Ruxolitinib in hypoxic human MCF-7 cells: mitochondrial fraction proteome

MCF-7 breast cancer cells were kept at 1% oxygen, with or without the JAK1/JAK2 inhibitor ruxolitinib. Mitochondria were then isolated, and their Triton X-100-insoluble material was analysed. Ruxolitinib blocks JAK/STAT3 signalling, which the study proposes drives the NF-κB subunit RelA into mitochondria under hypoxia, where it binds mitochondrial DNA G-quadruplexes.

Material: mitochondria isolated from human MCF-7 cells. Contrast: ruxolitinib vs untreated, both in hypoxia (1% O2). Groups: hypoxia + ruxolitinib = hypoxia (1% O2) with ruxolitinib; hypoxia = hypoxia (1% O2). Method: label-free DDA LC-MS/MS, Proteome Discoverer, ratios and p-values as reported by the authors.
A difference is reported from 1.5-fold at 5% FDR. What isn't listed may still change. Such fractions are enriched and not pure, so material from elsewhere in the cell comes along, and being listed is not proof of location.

Of 3203 proteins tested, 64 were higher and 72 lower in “hypoxia + ruxolitinib” than in “hypoxia”.

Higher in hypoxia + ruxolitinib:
Gene	Name	Factor
FASTKD2	FAST kinase domain-containing protein 2, mitochondrial	11×
CRTAP	Cartilage-associated protein	7.4×
SKIC3	Superkiller complex protein 3	6.3×
CDH3	Cadherin-3	5.9×
RFTN1	Raft-linking protein, isoform CRA_c	5.8×
SVIP	Small VCP/p97-interacting protein	4.9×
RFC2	Replication factor C subunit 2	4.4×
CSNK1D	Casein kinase I isoform delta	4.4×
MYO1G	Unconventional myosin-Ig	4.2×
J3QQQ9	KOW domain-containing protein	4×
KRAS	GTPase KRas	3.2×
PNPLA8	Calcium-independent phospholipase A2-gamma	3.2×
DLG5	Disks large homolog 5	3×
TBC1D15	TBC1 domain family member 15	3×
ABCA3	ATP-binding cassette sub-family A member 3	2.8×
NUBP2	Cytosolic Fe-S cluster assembly factor NUBP2	2.7×
MICA	MHC class I polypeptide-related sequence A	2.6×
SLC6A14	Sodium- and chloride-dependent neutral and basic amino acid transporter B(0+)	2.6×
MFSD5	Molybdate-anion transporter	2.5×
MAPRE3	Microtubule-associated protein RP/EB family member 3	2.5×
CHD4	DNA helicase	2.4×
IFNAR2-IL10RB	Interferon alpha/beta receptor 2	2.3×
UNG	Uracil-DNA glycosylase	2.2×
TOMM20	Mitochondrial import receptor subunit TOM20 homolog	2.1×
IQGAP1	Ras GTPase-activating-like protein IQGAP1	2×
NHSL3	NHS-like protein 3	2×
CDC42SE1	CDC42 small effector protein 1	2×
APOE	Apolipoprotein E	1.9×
NINJ1	Ninjurin-1	1.8×
SLC1A4	Neutral amino acid transporter A	1.8×
HINT3	Adenosine 5'-monophosphoramidase HINT3	1.8×
ACTR10	Actin-related protein 10	1.8×
GYS1	Glycogen [starch] synthase, muscle	1.7×
MRPL14	Large ribosomal subunit protein uL14m	1.7×
GPRC5A	Retinoic acid-induced protein 3	1.7×
CYCS	Cytochrome c	1.7×
SGTA	Small glutamine-rich tetratricopeptide repeat-containing protein alpha	1.7×
PVR	Poliovirus receptor	1.7×
ADGRE5	Adhesion G protein-coupled receptor E5	1.7×
RPL39	Large ribosomal subunit protein eL39	1.7×
ABCG2	Broad substrate specificity ATP-binding cassette transporter ABCG2	1.7×
MT-ND1	NADH-ubiquinone oxidoreductase chain 1	1.7×
NEDD8	Ubiquitin-like protein NEDD8	1.7×
PIN1	Peptidyl-prolyl cis-trans isomerase NIMA-interacting 1	1.7×
PYCR3	Pyrroline-5-carboxylate reductase 3	1.7×
MARCKS	Myristoylated alanine-rich C-kinase substrate	1.6×
JAK1	Tyrosine-protein kinase JAK1	1.6×
SLC7A5	Large neutral amino acids transporter small subunit 1	1.6×
CD59	CD59 glycoprotein	1.6×
HSPE1-MOB4	10 kDa heat shock protein, mitochondrial	1.6×
SCD	Stearoyl-CoA desaturase	1.6×
NCKAP1	Nck-associated protein 1	1.6×
MISP	Mitotic interactor and substrate of PLK1	1.6×
FZD6	Frizzled-6	1.6×
BASP1	Brain acid soluble protein 1	1.6×
RALA	Ras-related protein Ral-A	1.6×
SLC39A6	Zinc transporter ZIP6	1.6×
SLC30A1	Proton-coupled zinc antiporter SLC30A1	1.6×
MAL2	Protein MAL2	1.6×
MYADM	Myeloid-associated differentiation marker	1.6×
VBP1	Prefoldin subunit 3	1.6×
CD55	Complement decay-accelerating factor	1.5×
GNA11	Guanine nucleotide-binding protein subunit alpha-11	1.5×
CNNM4	Metal transporter CNNM4	1.5×

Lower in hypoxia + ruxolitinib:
Gene	Name	Factor
LSM8	U6 snRNA-associated Sm-like protein LSm8	18×
GOSR1	Golgi SNAP receptor complex member 1	7.3×
DCTN3	Dynactin subunit 3	6.3×
RAB39B	Ras-related protein Rab-39B	6.3×
AKR1C2	Aldo-keto reductase family 1 member C2	5×
QPCTL	Glutaminyl-peptide cyclotransferase-like protein	4.8×
RABEP1	Rab GTPase-binding effector protein 1	4.7×
PRPF4	U4/U6 small nuclear ribonucleoprotein Prp4	4.2×
RUFY1	RUN and FYVE domain-containing protein 1	4.2×
ORMDL3	ORM1-like protein 3	4×
HLA-E	HLA class I histocompatibility antigen, alpha chain E	3.8×
APOOL	MICOS complex subunit	3.2×
RELA	Transcription factor p65	3.1×
ACACA	Acetyl-CoA carboxylase 1	3.1×
AKAP13	A-kinase anchor protein 13	3.1×
UBE2V1	Ubiquitin-conjugating enzyme E2 variant 1	3.1×
TP53RK	EKC/KEOPS complex subunit TP53RK	3.1×
CRELD1	Protein disulfide isomerase CRELD1	3×
PDK3	[Pyruvate dehydrogenase (acetyl-transferring)] kinase isozyme 3, mitochondrial	3×
TBC1D17	TBC1 domain family member 17	2.9×
PEPD	Xaa-Pro dipeptidase	2.9×
NEU1	Sialidase-1	2.9×
EXOSC2	Ribosomal RNA-processing protein 4	2.9×
ITM2B	Integral membrane protein 2B	2.8×
RANBP3	Ran-binding protein 3	2.7×
CNPY4	Protein canopy homolog 4	2.6×
NAGA	Alpha-N-acetylgalactosaminidase	2.5×
LIPA	Lysosomal acid lipase/cholesteryl ester hydrolase	2.5×
BCLAF1	Bcl-2-associated transcription factor 1	2.5×
MEST	Mesoderm-specific transcript homolog protein	2.4×
FUCA1	Tissue alpha-L-fucosidase	2.3×
PPM1A	Protein phosphatase 1A	2.2×
CTSA	Lysosomal protective protein	2.2×
NPC2	Epididymal secretory protein E1	2.2×
TPP1	Tripeptidyl-peptidase 1	2.1×
DEGS2	Sphingolipid delta(4)-desaturase/C4-monooxygenase DES2	2.1×
HEXA	Beta-hexosaminidase subunit alpha	2×
FUCA2	Plasma alpha-L-fucosidase	2×
GLB1	Beta-galactosidase	2×
NDUFB4	NADH dehydrogenase [ubiquinone] 1 beta subcomplex subunit 4	2×
DNASE2	Deoxyribonuclease-2-alpha	2×
DPP7	Dipeptidyl peptidase 2	2×
HEXB	Beta-hexosaminidase subunit beta	1.9×
PLBD2	Putative phospholipase B-like 2	1.9×
SCPEP1	Retinoid-inducible serine carboxypeptidase	1.9×
GNS	N-acetylglucosamine-6-sulfatase	1.9×
ABCB6	ATP-binding cassette sub-family B member 6	1.9×
PCID2	PCI domain-containing protein 2	1.9×
NUDT21	Cleavage and polyadenylation specificity factor subunit 5	1.9×
GLA	Alpha-galactosidase	1.9×
GAA	Lysosomal alpha-glucosidase	1.9×
CTSD	Cathepsin D	1.9×
LAMP2	Lysosome-associated membrane glycoprotein 2	1.9×
SNX27	Sorting nexin-27	1.8×
PPT1	Palmitoyl-protein hydrolase 1	1.8×
FKBP15	FK506-binding protein 15	1.8×
SEC61G	Protein transport protein Sec61 subunit gamma	1.8×
ARFGAP2	ADP-ribosylation factor GTPase-activating protein 2	1.7×
PSAP	Prosaposin	1.7×
ANXA1	Annexin A1	1.7×
GBA1	Lysosomal acid glucosylceramidase	1.7×
GRN	Progranulin	1.7×
ARL3	ADP-ribosylation factor-like protein 3	1.7×
SEPTIN2	Septin-2	1.6×
NRCAM	Neuronal cell adhesion molecule	1.6×
GADD45GIP1	Large ribosomal subunit protein mL64	1.6×
SEPTIN11	Septin-11	1.6×
CTSB	Cathepsin B	1.6×
ASAH1	Acid ceramidase	1.6×
NPM1	Nucleophosmin	1.5×
ANXA5	Annexin A5	1.5×
SEPTIN7	Septin-7	1.5×

RELA (p65) is lower in mitochondria from ruxolitinib-treated cells, as expected if its mitochondrial translocation depends on JAK/STAT3 signalling. Several lysosomal enzymes also fall, including CTSD, CTSB, LIPA, NAGA and NEU1. This may reflect changes in lysosomes or uneven lysosomal carry-over into a crude mitochondrial preparation.